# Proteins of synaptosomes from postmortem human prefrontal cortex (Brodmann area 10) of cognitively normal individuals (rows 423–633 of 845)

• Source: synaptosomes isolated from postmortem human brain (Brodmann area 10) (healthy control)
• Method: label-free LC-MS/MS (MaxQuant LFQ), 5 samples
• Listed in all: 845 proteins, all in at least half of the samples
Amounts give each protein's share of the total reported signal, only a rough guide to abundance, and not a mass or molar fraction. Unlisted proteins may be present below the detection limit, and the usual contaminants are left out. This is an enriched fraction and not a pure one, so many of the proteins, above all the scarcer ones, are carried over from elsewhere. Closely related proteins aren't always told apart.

• Protein kinase C epsilon type (PRKCE) [Q02156]: 300 ppm, usual location: cytoplasm and cytoskeleton
• Synaptopodin (SYNPO) [Q8N3V7]: 300 ppm, detected in 4 of 5, usual location: cytoplasm and cytoskeleton
• Ras/Rap GTPase-activating protein SynGAP (SYNGAP1) [Q96PV0]: 300 ppm
• Tumor protein p63-regulated gene 1-like protein (TPRG1L) [Q5T0D9]: 300 ppm, detected in 4 of 5, usual location: cytoplasmic vesicle and secretory vesicle
• Mitochondrial proton/calcium exchanger protein (LETM1) [O95202]: 300 ppm, detected in 4 of 5, usual location: mitochondrion
• Ankyrin-3 (ANK3) [Q12955]: 300 ppm, usual location: cytoplasm and cytoskeleton
• Receptor-type tyrosine-protein phosphatase zeta (PTPRZ1) [P23471]: 300 ppm, usual location: cell membrane and secreted
• Delta-1-pyrroline-5-carboxylate dehydrogenase, mitochondrial (ALDH4A1) [P30038]: 290 ppm, usual location: mitochondrion
• Large ribosomal subunit protein eL6 (RPL6) [Q02878]: 290 ppm, usual location: cytoplasm and cytosol
• NADH dehydrogenase [ubiquinone] iron-sulfur protein 3, mitochondrial (NDUFS3) [O75489]: 290 ppm, usual location: mitochondrion
• Ras-related protein Rab-1B (RAB1B) [Q9H0U4]: 290 ppm, usual location: cytoplasm and membrane
• Neuronal-specific septin-3 (SEPTIN3) [Q9UH03]: 290 ppm, usual location: cytoplasm and cytoskeleton
• Actin-related protein 2 (ACTR2) [P61160]: 290 ppm, usual location: cytoplasm and cytoskeleton
• Very-long-chain 3-oxoacyl-CoA reductase (HSD17B12) [Q53GQ0]: 290 ppm, detected in 4 of 5, usual location: endoplasmic reticulum
• Alpha-1-syntrophin (SNTA1) [Q13424]: 290 ppm, usual location: cell membrane and sarcolemma
• MICOS complex subunit MIC26 (APOO) [Q9BUR5]: 290 ppm, usual location: mitochondrion and secreted
• BAR/IMD domain-containing adapter protein 2 (BAIAP2) [Q9UQB8]: 290 ppm, detected in 4 of 5, usual location: cytoplasm and membrane
• Mitofusin-2 (MFN2) [O95140]: 290 ppm, detected in 4 of 5, usual location: mitochondrion
• Voltage-dependent P/Q-type calcium channel subunit alpha-1A (CACNA1A) [O00555]: 290 ppm, detected in 4 of 5, usual location: cell membrane
• ProSAAS (PCSK1N) [Q9UHG2]: 290 ppm, detected in 4 of 5, usual location: secreted and Golgi
• Apolipoprotein E (APOE) [P02649]: 290 ppm, usual location: secreted and extracellular space
• ATPase GET3 (GET3) [O43681]: 290 ppm, detected in 4 of 5, usual location: cytoplasm and endoplasmic reticulum
• Target of Myb1 membrane trafficking protein (TOM1) [O60784]: 290 ppm, usual location: cytoplasm and endosome membrane
• 2-oxoglutarate dehydrogenase-like, mitochondrial (OGDHL) [Q9ULD0]: 280 ppm, detected in 4 of 5, usual location: mitochondrion
• 1-phosphatidylinositol 4,5-bisphosphate phosphodiesterase beta-1 (PLCB1) [Q9NQ66]: 280 ppm, usual location: nucleus and cytoplasm
• Beta-centractin (ACTR1B) [P42025]: 280 ppm, usual location: cytoplasm and cytoskeleton
• NADH dehydrogenase [ubiquinone] 1 alpha subcomplex subunit 10, mitochondrial (NDUFA10) [O95299]: 280 ppm, usual location: mitochondrion
• Glycerol-3-phosphate dehydrogenase, mitochondrial (GPD2) [P43304]: 280 ppm, usual location: mitochondrion
• Heat shock 70 kDa protein 4 (HSPA4) [P34932]: 280 ppm, usual location: cytoplasm
• Large ribosomal subunit protein bL12m (MRPL12) [P52815]: 280 ppm, detected in 4 of 5, usual location: mitochondrion
• Dual specificity mitogen-activated protein kinase kinase 4 (MAP2K4) [P45985]: 270 ppm, usual location: cytoplasm and nucleus
• NADH dehydrogenase [ubiquinone] 1 alpha subcomplex subunit 9, mitochondrial (NDUFA9) [Q16795]: 270 ppm, usual location: mitochondrion
• Leucine-rich PPR motif-containing protein, mitochondrial (LRPPRC) [P42704]: 270 ppm, detected in 4 of 5, usual location: mitochondrion and nucleus
• AP2-associated protein kinase 1 (AAK1) [Q2M2I8]: 270 ppm, usual location: cell membrane and membrane
• Poly(rC)-binding protein 1 (PCBP1) [Q15365]: 270 ppm, usual location: nucleus and cytoplasm
• NADH dehydrogenase [ubiquinone] flavoprotein 1, mitochondrial (NDUFV1) [P49821]: 270 ppm, usual location: mitochondrion
• Malate dehydrogenase, cytoplasmic (MDH1) [P40925]: 270 ppm, detected in 4 of 5, usual location: cytoplasm and cytosol
• Elongation factor 1-gamma (EEF1G) [P26641]: 270 ppm
• Stress-induced-phosphoprotein 1 (STIP1) [P31948]: 270 ppm, usual location: cytoplasm and nucleus
• Actin-binding LIM protein 1 (ABLIM1) [O14639]: 270 ppm, usual location: cytoplasm and cytoskeleton
• Glutamate receptor 2 (GRIA2) [P42262]: 270 ppm, detected in 4 of 5, usual location: cell membrane and postsynaptic cell membrane
• Nucleosome assembly protein 1-like 4 (NAP1L4) [Q99733]: 270 ppm, usual location: nucleus and cytoplasm
• Membrane protein MLC1 (MLC1) [Q15049]: 270 ppm, usual location: membrane and cell membrane
• 2-oxoglutarate dehydrogenase complex component E1 (OGDH) [Q02218]: 270 ppm, usual location: mitochondrion and nucleus
• Isochorismatase domain-containing protein 2 (ISOC2) [Q96AB3]: 270 ppm, detected in 4 of 5, usual location: cytoplasm and nucleus
• Histone H1.2 (H1-2) [P16403]: 270 ppm, detected in 4 of 5, usual location: nucleus and chromosome
• Isocitrate dehydrogenase [NAD] subunit beta, mitochondrial (IDH3B) [O43837]: 270 ppm, detected in 4 of 5, usual location: mitochondrion
• Glycogen synthase kinase-3 beta (GSK3B) [P49841]: 270 ppm, usual location: cytoplasm and nucleus
• Proline dehydrogenase 1, mitochondrial (PRODH) [O43272]: 260 ppm, detected in 4 of 5, usual location: mitochondrion
• NAD-dependent protein deacetylase sirtuin-2 (SIRT2) [Q8IXJ6]: 260 ppm, usual location: nucleus and cytoplasm
• Guanine nucleotide-binding protein G(q) subunit alpha (GNAQ) [P50148]: 260 ppm, usual location: cell membrane and Golgi
• NADH dehydrogenase [ubiquinone] 1 alpha subcomplex subunit 13 (NDUFA13) [Q9P0J0]: 260 ppm, usual location: mitochondrion and nucleus
• Dihydrolipoyllysine-residue acetyltransferase component of pyruvate dehydrogenase complex, mitochondrial (DLAT) [P10515]: 260 ppm, usual location: mitochondrion
• Adenylate kinase isoenzyme 5 (AK5) [Q9Y6K8]: 260 ppm, usual location: cytoplasm
• Plasma membrane calcium-transporting ATPase 3 (ATP2B3) [Q16720]: 260 ppm, usual location: cell membrane and presynaptic cell membrane
• MAP6 domain-containing protein 1 (MAP6D1) [Q9H9H5]: 260 ppm, usual location: Golgi and cytoplasm
• EH domain-containing protein 1 (EHD1) [Q9H4M9]: 260 ppm, usual location: recycling endosome membrane and early endosome membrane
• Electron transfer flavoprotein subunit alpha, mitochondrial (ETFA) [P13804]: 260 ppm, usual location: mitochondrion
• Annexin A6 (ANXA6) [P08133]: 260 ppm, usual location: cytoplasm and melanosome
• B-cell receptor-associated protein 31 (BCAP31) [P51572]: 260 ppm, usual location: endoplasmic reticulum
• Ras-related protein Rab-5B (RAB5B) [P61020]: 260 ppm, usual location: cell membrane and early endosome membrane
• Hippocalcin-like protein 4 (HPCAL4) [Q9UM19]: 260 ppm
• Cytoplasmic dynein 1 intermediate chain 2 (DYNC1I2) [Q13409]: 260 ppm, usual location: cytoplasm and cytoskeleton
• Dihydrolipoyllysine-residue succinyltransferase component of 2-oxoglutarate dehydrogenase complex, mitochondrial (DLST) [P36957]: 260 ppm, detected in 4 of 5, usual location: mitochondrion and nucleus
• Regulator of microtubule dynamics protein 3 (RMDN3) [Q96TC7]: 260 ppm, detected in 4 of 5, usual location: mitochondrion and cytoplasm
• TSC22 domain family protein 1 (TSC22D1) [Q15714]: 260 ppm, detected in 4 of 5, usual location: cytoplasm and nucleus
• NADH dehydrogenase [ubiquinone] 1 alpha subcomplex subunit 12 (NDUFA12) [Q9UI09]: 260 ppm, usual location: mitochondrion
• Dual specificity mitogen-activated protein kinase kinase 2 (MAP2K2) [P36507]: 250 ppm, usual location: cytoplasm and membrane
• Adipogenesis regulatory factor (ADIRF) [Q15847]: 250 ppm, detected in 4 of 5, usual location: nucleus
• Phosphoglucomutase-1 (PGM1) [P36871]: 250 ppm, usual location: cytoplasm
• Tripartite motif-containing protein 2 (TRIM2) [Q9C040]: 250 ppm, usual location: cytoplasm
• DnaJ homolog subfamily C member 11 (DNAJC11) [Q9NVH1]: 250 ppm, detected in 4 of 5, usual location: mitochondrion
• Hepatic and glial cell adhesion molecule (HEPACAM) [Q14CZ8]: 250 ppm, usual location: cytoplasm and cell membrane
• Solute carrier family 2, facilitated glucose transporter member 3 (SLC2A3/SLC2A14) [P11169]: 240 ppm, detected in 4 of 5, usual location: cell membrane and perikaryon
• Eukaryotic initiation factor 4A-II (EIF4A2) [Q14240]: 240 ppm
• CD166 antigen (ALCAM) [Q13740]: 240 ppm, usual location: cell membrane and cell projection
• Unconventional myosin-XVIIIa (MYO18A) [Q92614]: 240 ppm, usual location: Golgi and cytoplasm
• Rho-related GTP-binding protein RhoB (RHOB) [P62745]: 240 ppm, usual location: late endosome membrane and cell membrane
• MICOS complex subunit MIC25 (CHCHD6) [Q9BRQ6]: 240 ppm, usual location: mitochondrion
• Bifunctional phosphoribosylaminoimidazole carboxylase/phosphoribosylaminoimidazole succinocarboxamide synthetase (PAICS) [P22234]: 240 ppm
• Transketolase (TKT) [P29401]: 240 ppm
• Large ribosomal subunit protein uL3 (RPL3) [P39023]: 240 ppm, usual location: nucleus and nucleolus
• WD repeat-containing protein 7 (WDR7) [Q9Y4E6]: 240 ppm
• Ras-related protein Rab-5C (RAB5C) [P51148]: 240 ppm, usual location: cell membrane and early endosome membrane
• Rap1 GTPase-activating protein 1 (RAP1GAP) [P47736]: 240 ppm, usual location: Golgi
• AP-3 complex subunit delta-1 (AP3D1) [O14617]: 240 ppm, usual location: cytoplasm and Golgi
• Lon protease homolog, mitochondrial (LONP1) [P36776]: 240 ppm, usual location: mitochondrion
• Hsp90 co-chaperone Cdc37 (CDC37) [Q16543]: 240 ppm, usual location: cytoplasm
• Calcium/calmodulin-dependent protein kinase kinase 2 (CAMKK2) [Q96RR4]: 240 ppm, usual location: nucleus and cytoplasm
• Endoplasmin (HSP90B1) [P14625]: 240 ppm, usual location: endoplasmic reticulum and sarcoplasmic reticulum lumen
• Prostaglandin-H2 D-isomerase (PTGDS) [P41222]: 230 ppm, usual location: rough endoplasmic reticulum and nucleus
• Septin-4 (SEPTIN4) [O43236]: 230 ppm, usual location: cytoplasm and cell projection
• Small ribosomal subunit protein eS7 (RPS7) [P62081]: 230 ppm, usual location: cytoplasm and cytoskeleton
• Actin-binding LIM protein 2 (ABLIM2) [Q6H8Q1]: 230 ppm, detected in 4 of 5, usual location: cytoplasm
• Metaxin-2 (MTX2) [O75431]: 230 ppm, detected in 4 of 5, usual location: mitochondrion
• Nesprin-1 (SYNE1) [Q8NF91]: 230 ppm, usual location: nucleus and cytoplasm
• Clathrin light chain A (CLTA) [P09496]: 230 ppm, usual location: cytoplasmic vesicle membrane and membrane
• Breast carcinoma-amplified sequence 1 (BCAS1) [O75363]: 230 ppm, usual location: cytoplasm
• Flotillin-1 (FLOT1) [O75955]: 230 ppm, usual location: cell membrane and endosome
• Heat shock-related 70 kDa protein 2 (HSPA2) [P54652]: 230 ppm, detected in 4 of 5, usual location: cytoplasm and cytoskeleton
• cAMP-dependent protein kinase type II-beta regulatory subunit (PRKAR2B) [P31323]: 230 ppm, detected in 4 of 5, usual location: cytoplasm and cell membrane
• Sodium/potassium-transporting ATPase subunit beta-1 (ATP1B1) [P05026]: 230 ppm, usual location: cell membrane and apical cell membrane
• Guanylate kinase (GUK1) [Q16774]: 230 ppm, usual location: photoreceptor inner segment and cytoplasm
• Contactin-associated protein-like 2 (CNTNAP2) [Q9UHC6]: 230 ppm, usual location: membrane and cell projection
• Serine/threonine-protein kinase PAK 1 (PAK1) [Q13153]: 230 ppm, detected in 4 of 5, usual location: cytoplasm and cell junction
• Profilin-2 (PFN2) [P35080]: 230 ppm, usual location: cytoplasm and cytoskeleton
• Neuroblast differentiation-associated protein AHNAK (AHNAK) [Q09666]: 230 ppm, usual location: nucleus
• NCK-interacting protein with SH3 domain (NCKIPSD) [Q9NZQ3]: 230 ppm, usual location: nucleus
• Heterogeneous nuclear ribonucleoprotein K (HNRNPK) [P61978]: 230 ppm, usual location: cytoplasm and nucleus
• Protein-arginine deiminase type-2 (PADI2) [Q9Y2J8]: 230 ppm, usual location: cytoplasm
• ATP-citrate synthase (ACLY) [P53396]: 230 ppm, usual location: cytoplasm and cytosol
• Microtubule-associated protein 1 light chain 3 alpha (MAP1LC3A/MAP1LC3B/MAP1LC3B2) [Q9H492]: 230 ppm, usual location: cytoplasmic vesicle and autophagosome membrane
• NADH dehydrogenase [ubiquinone] 1 alpha subcomplex subunit 2 (NDUFA2) [O43678]: 230 ppm, usual location: mitochondrion
• Growth arrest-specific protein 7 (GAS7) [O60861]: 220 ppm, usual location: cytoplasm
• Epidermal growth factor receptor substrate 15-like 1 (EPS15L1) [Q9UBC2]: 220 ppm, detected in 4 of 5, usual location: cell membrane and nucleus
• Cytoplasmic dynein 1 light intermediate chain 2 (DYNC1LI2) [O43237]: 220 ppm, usual location: cytoplasm and cytoskeleton
• Ermin (ERMN) [Q8TAM6]: 220 ppm, detected in 4 of 5, usual location: cytoplasm and cytoskeleton
• Sodium channel protein type 2 subunit alpha (SCN2A) [Q99250]: 220 ppm, usual location: cell membrane
• ARF GTPase-activating protein GIT1 (GIT1) [Q9Y2X7]: 220 ppm, usual location: cytoplasm and synapse
• Eukaryotic translation initiation factor 1 (EIF1/EIF1B) [P41567]: 220 ppm, detected in 4 of 5, usual location: cytoplasm
• Charged multivesicular body protein 5 (CHMP5) [Q9NZZ3]: 220 ppm, detected in 4 of 5, usual location: cytoplasm and cytosol
• Voltage-dependent N-type calcium channel subunit alpha-1B (CACNA1B) [Q00975]: 220 ppm, detected in 4 of 5, usual location: membrane
• Prostaglandin E synthase 2 (PTGES2) [Q9H7Z7]: 220 ppm, detected in 4 of 5, usual location: Golgi and cytoplasm
• CYFIP-related Rac1 interactor B (CYRIB) [Q9NUQ9]: 220 ppm, usual location: membrane and mitochondrion
• Moesin (MSN) [P26038]: 220 ppm, usual location: cell membrane and cytoplasm
• Acylphosphatase-2 (ACYP2) [P14621]: 220 ppm
• Alpha-actinin-1 (ACTN1) [P12814]: 220 ppm, detected in 4 of 5, usual location: cytoplasm and cytoskeleton
• Reticulocalbin-2 (RCN2) [Q14257]: 210 ppm, detected in 4 of 5, usual location: endoplasmic reticulum
• Spectrin beta chain, non-erythrocytic 4 (SPTBN4) [Q9H254]: 210 ppm, usual location: cytoplasm and cytoskeleton
• Aldo-keto reductase family 1 member A1 (AKR1A1) [P14550]: 210 ppm, usual location: cytoplasm and cytosol
• Spatacsin (SPG11) [Q96JI7]: 210 ppm, usual location: cytoplasm and cytosol
• F-box only protein 2 (FBXO2) [Q9UK22]: 210 ppm, usual location: cytoplasm and microsome membrane
• X-ray repair cross-complementing protein 6 (XRCC6) [P12956]: 210 ppm, detected in 4 of 5, usual location: nucleus and chromosome
• Succinate--CoA ligase [ADP/GDP-forming] subunit alpha, mitochondrial (SUCLG1) [P53597]: 200 ppm, detected in 4 of 5, usual location: mitochondrion
• Vesicle-associated membrane protein-associated protein A (VAPA) [Q9P0L0]: 200 ppm, usual location: endoplasmic reticulum and cell membrane
• Sodium/potassium/calcium exchanger 2 (SLC24A2) [Q9UI40]: 200 ppm, usual location: cell membrane
• Serine--tRNA ligase, cytoplasmic (SARS1) [P49591]: 200 ppm, usual location: cytoplasm and nucleus
• Serine/threonine-protein phosphatase 2A 56 kDa regulatory subunit delta isoform (PPP2R5D) [Q14738]: 200 ppm, detected in 4 of 5, usual location: cytoplasm and nucleus
• Hsc70-interacting protein (ST13/ST13P4/ST13P5) [P50502]: 200 ppm, usual location: cytoplasm
• ATP-dependent RNA helicase DDX1 (DDX1) [Q92499]: 200 ppm, usual location: nucleus and cytoplasm
• Ganglioside-induced differentiation-associated protein 1-like 1 (GDAP1L1) [Q96MZ0]: 200 ppm
• Sodium-driven chloride bicarbonate exchanger (SLC4A10) [Q6U841]: 200 ppm, detected in 4 of 5, usual location: basolateral cell membrane and apical cell membrane
• Heat shock protein 105 kDa (HSPH1) [Q92598]: 200 ppm, usual location: cytoplasm
• SRC kinase signaling inhibitor 1 (SRCIN1) [Q9C0H9]: 200 ppm, usual location: cytoplasm and cytoskeleton
• Myelin-associated glycoprotein (MAG) [P20916]: 200 ppm, detected in 4 of 5, usual location: cell membrane and membrane raft
• Aquaporin-1 (AQP1) [P29972]: 200 ppm, usual location: cell membrane
• Peroxiredoxin-2 (PRDX2) [P32119]: 200 ppm, usual location: cytoplasm
• Glutamate decarboxylase 2 (GAD2) [Q05329]: 200 ppm, detected in 4 of 5, usual location: cytoplasm and cytosol
• Neural cell adhesion molecule 2 (NCAM2) [O15394]: 200 ppm, usual location: cell membrane
• Profilin-1 (PFN1) [P07737]: 190 ppm, usual location: cytoplasm and cytoskeleton
• Protein phosphatase methylesterase 1 (PPME1) [Q9Y570]: 190 ppm
• Small ribosomal subunit protein eS19 (RPS19) [P39019]: 190 ppm, usual location: cytoplasm and nucleus
• Mitochondrial carrier homolog 1 (MTCH1) [Q9NZJ7]: 190 ppm, detected in 4 of 5, usual location: mitochondrion
• Enoyl-CoA hydratase, mitochondrial (ECHS1) [P30084]: 190 ppm, usual location: mitochondrion
• Serine/threonine-protein kinase MARK1 (MARK1) [Q9P0L2]: 190 ppm, usual location: cell membrane and cytoplasm
• Misshapen-like kinase 1 (MINK1) [Q8N4C8]: 190 ppm, detected in 4 of 5, usual location: cytoplasm and postsynaptic density
• NADH dehydrogenase [ubiquinone] 1 beta subcomplex subunit 4 (NDUFB4) [O95168]: 190 ppm, detected in 3 of 5, usual location: mitochondrion
• ATPase family AAA domain-containing protein 3C (ATAD3C/ATAD3A/ATAD3B) [Q5T2N8]: 190 ppm, detected in 3 of 5
• Programmed cell death 6-interacting protein (PDCD6IP) [Q8WUM4]: 190 ppm, usual location: cytoplasm and cytosol
• Phosphatidylinositol 5-phosphate 4-kinase type-2 alpha (PIP4K2A) [P48426]: 190 ppm, detected in 4 of 5, usual location: cell membrane and nucleus
• Glutamine amidotransferase-like class 1 domain-containing protein 3, mitochondrial (GATD3) [P0DPI2]: 190 ppm, usual location: mitochondrion
• C-1-tetrahydrofolate synthase, cytoplasmic (MTHFD1) [P11586]: 190 ppm, usual location: cytoplasm
• 10 kDa heat shock protein, mitochondrial (HSPE1) [P61604]: 190 ppm, usual location: mitochondrion
• Vesicular glutamate transporter 1 (SLC17A7) [Q9P2U7]: 190 ppm, detected in 3 of 5, usual location: cytoplasmic vesicle and secretory vesicle
• Staphylococcal nuclease domain-containing protein 1 (SND1) [Q7KZF4]: 190 ppm, detected in 4 of 5, usual location: cytoplasm and nucleus
• Cofilin-2 (CFL2) [Q9Y281]: 190 ppm, usual location: nucleus and cytoplasm
• Glycerol-3-phosphate dehydrogenase 1-like protein (GPD1L) [Q8N335]: 180 ppm, usual location: cytoplasm
• Nck-associated protein 1 (NCKAP1) [Q9Y2A7]: 180 ppm, usual location: cell membrane and cell projection
• DnaJ homolog subfamily C member 5 (DNAJC5) [Q9H3Z4]: 180 ppm, detected in 4 of 5, usual location: cytoplasm and cytosol
• Myeloid leukemia factor 2 (MLF2) [Q15773]: 180 ppm, usual location: cytoplasm and nucleus
• Disintegrin and metalloproteinase domain-containing protein 22 (ADAM22) [Q9P0K1]: 180 ppm, detected in 4 of 5, usual location: cell membrane and cell projection
• Proliferation-associated protein 2G4 (PA2G4) [Q9UQ80]: 180 ppm, usual location: cytoplasm and nucleus
• Actin-binding protein WASF1 (WASF1) [Q92558]: 180 ppm, usual location: cytoplasm and cytoskeleton
• Neural cell adhesion molecule L1-like protein (CHL1) [O00533]: 180 ppm, usual location: cell membrane and secreted
• Activated RNA polymerase II transcriptional coactivator p15 (SUB1) [P53999]: 180 ppm, usual location: nucleus
• Nucleolin (NCL) [P19338]: 180 ppm, usual location: nucleus and nucleolus
• cGMP-dependent 3',5'-cyclic phosphodiesterase (PDE2A) [O00408]: 170 ppm, detected in 4 of 5, usual location: cell membrane and mitochondrion
• Ubiquitin-conjugating enzyme E2 variant 2 (UBE2V2) [Q15819]: 170 ppm
• Tumor protein D52 (TPD52) [P55327]: 170 ppm
• Dihydrolipoyl dehydrogenase, mitochondrial (DLD) [P09622]: 170 ppm, detected in 4 of 5, usual location: mitochondrion and nucleus
• Lethal(2) giant larvae protein homolog 1 (LLGL1) [Q15334]: 170 ppm, detected in 4 of 5, usual location: early endosome membrane and Golgi
• Mitogen-activated protein kinase 3 (MAPK3) [P27361]: 170 ppm, usual location: cytoplasm and nucleus
• Ras-related protein Rab-18 (RAB18) [Q9NP72]: 170 ppm, usual location: endoplasmic reticulum and Golgi
• Solute carrier family 12 member 2 (SLC12A2) [P55011]: 170 ppm, usual location: basolateral cell membrane
• Syntaxin-12 (STX12) [Q86Y82]: 170 ppm, usual location: endosome membrane and Golgi
• DnaJ homolog subfamily B member 2 (DNAJB2) [P25686]: 170 ppm, usual location: cytoplasm and nucleus
• Ras-related protein Rab-5A (RAB5A) [P20339]: 170 ppm, usual location: cell membrane and early endosome membrane
• Intersectin-1 (ITSN1) [Q15811]: 170 ppm, detected in 4 of 5, usual location: endomembrane system and synapse
• High mobility group protein B1 (HMGB1) [P09429]: 170 ppm, detected in 4 of 5, usual location: nucleus and chromosome
• Sideroflexin-1 (SFXN1) [Q9H9B4]: 170 ppm, detected in 4 of 5, usual location: mitochondrion
• Nicotinamide phosphoribosyltransferase (NAMPT) [P43490]: 170 ppm, usual location: nucleus and cytoplasm
• Liprin-alpha-3 (PPFIA3) [O75145]: 170 ppm, usual location: cytoplasm and cytoplasmic vesicle
• MARCKS-related protein (MARCKSL1) [P49006]: 170 ppm, usual location: cytoplasm and cytoskeleton
• Abl interactor 1 (ABI1) [Q8IZP0]: 170 ppm, detected in 4 of 5, usual location: cytoplasm and nucleus
• Disintegrin and metalloproteinase domain-containing protein 23 (ADAM23) [O75077]: 170 ppm, detected in 4 of 5, usual location: cell membrane and secreted
• Protein kinase C gamma type (PRKCG) [P05129]: 170 ppm, usual location: cytoplasm and perinuclear region
• Protocadherin-1 (PCDH1) [Q08174]: 160 ppm, detected in 4 of 5, usual location: cell junction and cell membrane
• C-Jun-amino-terminal kinase-interacting protein 3 (MAPK8IP3) [Q9UPT6]: 160 ppm, usual location: cytoplasm and Golgi
• Neurosecretory protein VGF (VGF) [O15240]: 160 ppm, detected in 4 of 5, usual location: secreted and cytoplasmic vesicle
• Secretogranin-2 (SCG2) [P13521]: 160 ppm, detected in 3 of 5, usual location: secreted
• Cold-inducible RNA-binding protein (CIRBP) [Q14011]: 160 ppm, usual location: nucleus and nucleoplasm
• 26S proteasome non-ATPase regulatory subunit 2 (PSMD2) [Q13200]: 160 ppm
• Golgi-associated plant pathogenesis-related protein 1 (GLIPR2) [Q9H4G4]: 160 ppm, detected in 4 of 5, usual location: Golgi
• Myosin light polypeptide 6 (MYL6) [P60660]: 160 ppm
• Talin-2 (TLN2) [Q9Y4G6]: 160 ppm, usual location: cytoplasm and cell junction
• Sodium/calcium exchanger 2 (SLC8A2) [Q9UPR5]: 160 ppm, usual location: cell membrane and basolateral cell membrane
• Elongation factor 2 (EEF2) [P13639]: 160 ppm, usual location: cytoplasm and nucleus
• Diacylglycerol kinase beta (DGKB) [Q9Y6T7]: 160 ppm, detected in 3 of 5, usual location: postsynaptic cell membrane and cell membrane
• Large ribosomal subunit protein eL29 (RPL29) [P47914]: 160 ppm, usual location: cytoplasm
• Peroxisomal multifunctional enzyme type 2 (HSD17B4) [P51659]: 160 ppm, usual location: peroxisome
• 4-trimethylaminobutyraldehyde dehydrogenase (ALDH9A1) [P49189]: 160 ppm, usual location: cytoplasm and cytosol